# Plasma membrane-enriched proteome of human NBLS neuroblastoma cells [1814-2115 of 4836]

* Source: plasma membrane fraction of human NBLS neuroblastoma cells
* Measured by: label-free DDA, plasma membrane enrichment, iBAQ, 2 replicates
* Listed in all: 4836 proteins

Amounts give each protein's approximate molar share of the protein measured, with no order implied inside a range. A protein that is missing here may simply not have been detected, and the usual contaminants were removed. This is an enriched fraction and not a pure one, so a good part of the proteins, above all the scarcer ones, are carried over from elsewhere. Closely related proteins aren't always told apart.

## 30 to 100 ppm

| gene name | protein id |
| --- | --- |
| AAAS | Q9NRG9 |
| ACOX1 | Q15067 |
| ADAM17 | P78536 |
| ADAM22 | Q9P0K1 |
| ADAM9 | Q13443 |
| AFDN | P55196 |
| AGK | Q53H12 |
| ALDH16A1 | Q8IZ83 |
| ALDH2 | P05091 |
| ALG8 | Q9BVK2 |
| ARCN1 | P48444 |
| ASL | P04424 |
| ATAD1 | Q8NBU5 |
| ATP7A | Q04656 |
| BLVRA | P53004 |
| BMERB1 | Q96MC5 |
| BUB3 | O43684 |
| CAMK2D | Q13557 |
| CBARP | Q8N350 |
| CBX5 | P45973 |
| CHID1 | Q9BWS9 |
| CIAO2B | Q9Y3D0 |
| CLGN | O14967 |
| CLMN | Q96JQ2 |
| CMTM7 | Q96FZ5 |
| CNNM2 | Q9H8M5 |
| CNOT9 | Q92600 |
| COMMD8 | Q9NX08 |
| COMMD9 | Q9P000 |
| COPG1 | Q9Y678 |
| COPS8 | Q99627 |
| CPXM1 | Q96SM3 |
| CRELD1 | Q96HD1 |
| CRKL | P46109 |
| CYBC1 | Q9BQA9 |
| DCTPP1 | Q9H773 |
| DDX17 | Q92841 |
| DDX18 | Q9NVP1 |
| DDX39A | O00148 |
| DHX15 | O43143 |
| DNAJC3 | Q13217 |
| ECHS1 | P30084 |
| EFTUD2 | Q15029 |
| EIF1AY | O14602 |
| EIF3C/EIF3CL | Q99613 |
| EIF3H | O15372 |
| EIF4G1 | Q04637 |
| ELOVL5 | Q9NYP7 |
| EPB41L5 | Q9HCM4 |
| EWSR1 | Q01844 |
| FAR1 | Q8WVX9 |
| FARP2 | O94887 |
| FUBP1 | Q96AE4 |
| FXR1 | P51114 |
| GALNT7 | Q86SF2 |
| GDAP1L1 | Q96MZ0 |
| GLOD4 | Q9HC38 |
| GON7 | Q9BXV9 |
| GOT2 | P00505 |
| GPX1 | P07203 |
| HGS | O14964 |
| HNRNPC | P07910 |
| ILK | Q13418 |
| IMPA1 | P29218 |
| ITPA | Q9BY32 |
| KLC2 | Q9H0B6 |
| KPNA3 | O00505 |
| KPNA6 | O60684 |
| LAMB1 | P07942 |
| LAP3 | P28838 |
| LGMN | Q99538 |
| LIMA1 | Q9UHB6 |
| LMNA | P02545 |
| LPCAT3 | Q6P1A2 |
| LYPLA1 | O75608 |
| MAN2A2 | P49641 |
| MANBAL | Q9NQG1 |
| MAP4K4 | O95819 |
| MBLAC2 | Q68D91 |
| MBOAT2 | Q6ZWT7 |
| MCAM | P43121 |
| MCM6 | Q14566 |
| MFGE8 | Q08431 |
| MINPP1 | Q9UNW1 |
| MYO5A | Q9Y4I1 |
| NAMPT | P43490 |
| NAPB | Q9H115 |
| NCALD | P61601 |
| NDUFB8 | O95169 |
| NECTIN3 | Q9NQS3 |
| NEFL | P07196 |
| NIPA2 | Q8N8Q9 |
| NOP56 | O00567 |
| NRN1 | Q9NPD7 |
| NSFL1C | Q9UNZ2 |
| NUP210 | Q8TEM1 |
| ODR4 | Q5SWX8 |
| ORAI2 | Q96SN7 |
| OSTM1 | Q86WC4 |
| PABPC1 | P11940 |
| PAFAH1B1 | P43034 |
| PCDH17 | O14917 |
| PCNA | P12004 |
| PDE10A | Q9Y233 |
| PDLIM1 | O00151 |
| PDXP | Q96GD0 |
| PICALM | Q13492 |
| PITPNB | P48739 |
| PLXNA1 | Q9UIW2 |
| PPME1 | Q9Y570 |
| PPP1R16A | Q96I34 |
| PPP2R5C | Q13362 |
| PRKAA1 | Q13131 |
| PRPF8 | Q6P2Q9 |
| PSMD6 | Q15008 |
| PSMF1 | Q92530 |
| PTDSS1 | P48651 |
| PTGES2 | Q9H7Z7 |
| QPRT | Q15274 |
| RAB5A | P20339 |
| RAP1GDS1 | P52306 |
| RAVER1 | Q8IY67 |
| RCC2 | Q9P258 |
| RCE1 | Q9Y256 |
| RGS19 | P49795 |
| RNF121 | Q9H920 |
| RTN4R | Q9BZR6 |
| RUSF1 | Q96GQ5 |
| SAR1A | Q9NR31 |
| SDHB | P21912 |
| SEC23IP | Q9Y6Y8 |
| SELENOS | Q9BQE4 |
| SKIC8 | Q9GZS3 |
| SLC1A3 | P43003 |
| SLC26A6 | Q9BXS9 |
| SLC29A3 | Q9BZD2 |
| SLC39A7 | Q92504 |
| SLC6A11 | P48066 |
| SLC7A2 | P52569 |
| SLC8A1 | P32418 |
| SLIT3 | O75094 |
| SMAP | O00193 |
| SMIM20 | Q8N5G0 |
| SNAP29 | O95721 |
| SNRNP200 | O75643 |
| SNRPC | P09234 |
| STAT1 | P42224 |
| STMN3 | Q9NZ72 |
| STX18 | Q9P2W9 |
| TARDBP | Q13148 |
| TEX264 | Q9Y6I9 |
| TFG | Q92734 |
| TIMP3 | P35625 |
| TJP1 | Q07157 |
| TM7SF3 | Q9NS93 |
| TMCO1 | Q9UM00 |
| TMEM168 | Q9H0V1 |
| TMEM176B | Q3YBM2 |
| TMEM51 | Q9NW97 |
| TMEM59 | Q9BXS4 |
| TMEM59L | Q9UK28 |
| TNPO1 | Q92973 |
| TOMM20 | Q15388 |
| TPP1 | O14773 |
| TRIP13 | Q15645 |
| TSPO | P30536 |
| TWF1 | Q12792 |
| UAP1 | Q16222 |
| UBE2K | P61086 |
| UBQLN2 | Q9UHD9 |
| UFL1 | O94874 |
| UGP2 | Q16851 |
| VPS16 | Q9H269 |
| WDR12 | Q9GZL7 |
| WLS | Q5T9L3 |

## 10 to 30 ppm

| gene name | protein id |
| --- | --- |
| ABCG1 | P45844 |
| ACAD9 | Q9H845 |
| ACSL4 | O60488 |
| ADORA2A | P29274 |
| ADRA2A | P08913 |
| ADRM1 | Q16186 |
| ALS2CL | Q60I27 |
| API5 | Q9BZZ5 |
| ARL1 | P40616 |
| ASNS | P08243 |
| ATAD3A | Q9NVI7 |
| ATG3 | Q9NT62 |
| BAK1 | Q16611 |
| BMPR1A | P36894 |
| BRIX1 | Q8TDN6 |
| BROX | Q5VW32 |
| CASP3 | P42574 |
| CIRBP | Q14011 |
| CNDP2 | Q96KP4 |
| COPS5 | Q92905 |
| CRYZ | Q08257 |
| CTDSP1 | Q9GZU7 |
| CUL3 | Q13618 |
| DAAM1 | Q9Y4D1 |
| DAGLB | Q8NCG7 |
| DPYSL4 | O14531 |
| DTD1 | Q8TEA8 |
| DTNA | Q9Y4J8 |
| ECH1 | Q13011 |
| EFNA5 | P52803 |
| EHD3 | Q9NZN3 |
| EIF3J | O75822 |
| ETFB | P38117 |
| FAM3A | P98173 |
| FAM8A1 | Q9UBU6 |
| FBLN1 | P23142 |
| FRMD5 | Q7Z6J6 |
| G3BP2 | Q9UN86 |
| GALNT14 | Q96FL9 |
| GAR1 | Q9NY12 |
| GFRA1 | P56159 |
| GMPR2 | Q9P2T1 |
| GMPS | P49915 |
| GSPT1 | P15170 |
| HMGA1 | P17096 |
| IGFBPL1 | Q8WX77 |
| IGLON5 | A6NGN9 |
| IL6ST | P40189 |
| JPT2 | Q9H910 |
| KCNH2 | Q12809 |
| KDSR | Q06136 |
| KHSRP | Q92945 |
| LMAN2L | Q9H0V9 |
| LSM1 | O15116 |
| MAPRE2 | Q15555 |
| MELTF | P08582 |
| METTL13 | Q8N6R0 |
| MFSD1 | Q9H3U5 |
| MMGT1 | Q8N4V1 |
| MRPL41 | Q8IXM3 |
| MT-ND1 | P03886 |
| NAA10 | P41227 |
| NACA | E9PAV3 |
| NDUFA7 | O95182 |
| NDUFB5 | O43674 |
| NIFK | Q9BYG3 |
| NRCAM | Q92823 |
| NUP93 | Q8N1F7 |
| OPA1 | O60313 |
| PAIP1 | Q9H074 |
| PAM16 | Q9Y3D7 |
| PEA15 | Q15121 |
| PHPT1 | Q9NRX4 |
| PHYHIPL | Q96FC7 |
| PIGX | Q8TBF5 |
| PLIN3 | O60664 |
| PLPPR2 | Q96GM1 |
| PMVK | Q15126 |
| POLR2E | P19388 |
| PRMT5 | O14744 |
| PSMD12 | O00232 |
| RAB6B | Q9NRW1 |
| RAE1 | P78406 |
| RBM8A | Q9Y5S9 |
| RETREG3 | Q86VR2 |
| RNF7 | Q9UBF6 |
| SAMM50 | Q9Y512 |
| SEC22A | Q96IW7 |
| SELENOT | P62341 |
| SF1 | Q15637 |
| SF3A3 | Q12874 |
| SF3B2 | Q13435 |
| SF3B5 | Q9BWJ5 |
| SF3B6 | Q9Y3B4 |
| SLC12A6 | Q9UHW9 |
| SLC16A7 | O60669 |
| SLC25A22 | Q9H936 |
| SLC26A2 | P50443 |
| SLC35A2 | P78381 |
| SMN1 | Q16637 |
| SPPL3 | Q8TCT6 |
| STK16 | O75716 |
| STOML1 | Q9UBI4 |
| STRN | O43815 |
| SYT4 | Q9H2B2 |
| THBS4 | P35443 |
| TMEM120B | A0PK00 |
| TMEM178B | H3BS89 |
| TMEM259 | Q4ZIN3 |
| TMEM268 | Q5VZI3 |
| TOR1A | O14656 |
| TOR1B | O14657 |
| TPBGL | P0DKB5 |
| TRAPPC1 | Q9Y5R8 |
| TSPAN31 | Q12999 |
| TUSC3 | Q13454 |
| UBA5 | Q9GZZ9 |
| UBAP2L | Q14157 |
| UBE2V1 | Q13404 |
| UBL4A | P11441 |
| UROD | P06132 |
| USO1 | O60763 |
| VPS26B | Q4G0F5 |
| VPS37B | Q9H9H4 |
| XPO5 | Q9HAV4 |
| ZDHHC3 | Q9NYG2 |
| ZNF207 | O43670 |